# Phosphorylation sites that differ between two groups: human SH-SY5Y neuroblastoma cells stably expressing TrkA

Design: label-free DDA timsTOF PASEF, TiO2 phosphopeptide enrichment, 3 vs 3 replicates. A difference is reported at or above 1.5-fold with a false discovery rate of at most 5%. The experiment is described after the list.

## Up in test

| gene | residue | accession | name | fold change |
| --- | --- | --- | --- | --- |
| RNF20 | S138 | Q5VTR2 | E3 ubiquitin-protein ligase BRE1A | 4× |
| ENAH | T489 | Q8N8S7 | Protein enabled homolog | 3.9× |
| RPS6KA3 | S369 | P51812 | Ribosomal protein S6 kinase alpha-3 | 2.9× |

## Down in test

| gene | site | accession | description | fold change |
| --- | --- | --- | --- | --- |
| NCBP1 | T21 | Q09161 | Nuclear cap-binding protein subunit 1 | 7.8× |
| NCBP1 | S22 | Q09161 | Nuclear cap-binding protein subunit 1 | 7.1× |
| GAB2 | S543 | Q9UQC2 | GRB2-associated-binding protein 2 | 6.8× |
| GATA3 | S115 | P23771 | Trans-acting T-cell-specific transcription factor GATA-3 | 4.8× |
| ABCF1 | T108 | Q8NE71 | ATP-binding cassette sub-family F member 1 | 4.6× |
| ACIN1 | S710 | Q9UKV3 | Apoptotic chromatin condensation inducer in the nucleus | 2.9× |
| EIF4G1 | S1185 | Q04637 | Eukaryotic translation initiation factor 4 gamma 1 | 2.8× |
| EHBP1 | S1058 | Q8NDI1 | EH domain-binding protein 1 | 2.8× |
| CRACD | S874 | Q6ZU35 | Capping protein-inhibiting regulator of actin dynamics | 2.5× |

The comparison: trametinib plus gefitinib pretreatment vs no inhibitor, both stimulated with NGF for 45 min. TrkA-expressing human SH-SY5Y neuroblastoma cells were pretreated with a combination of 0.25 µM trametinib and 1.25 µM gefitinib. They were then stimulated with NGF for 45 minutes and compared with NGF-stimulated cells given no inhibitor. Trametinib inhibits the MEK1/2 kinases upstream of ERK, and gefitinib inhibits the EGF receptor tyrosine kinase.

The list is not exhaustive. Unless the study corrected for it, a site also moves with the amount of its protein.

Most changes are losses, led by two neighbouring NCBP1 sites (T21, S22) and GAB2 S543, together with translation-related sites on EIF4G1 and ABCF1. RPS6KA3 (RSK2) S369 lies in a region that ERK phosphorylates, yet it rises. This may reflect a shift between phosphoforms of the same peptide rather than greater RSK2 activation.